Chlorocebus sabaeus DEAD-box helicase 27 (DDX27)

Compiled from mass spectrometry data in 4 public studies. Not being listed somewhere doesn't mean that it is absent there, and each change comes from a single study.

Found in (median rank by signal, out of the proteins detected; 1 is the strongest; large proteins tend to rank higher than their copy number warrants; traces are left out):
COS-7 cells  #1200 of 7900 (1 study)
Vero E6 cells (Chlorocebus sabaeus with Severe acute respiratory syndrome coronavirus 2)  #1200 of 4400 (3 studies, 570 to 2200)
Vero E6 cells  #1400 of 5100 (2 studies, 680 to 2100)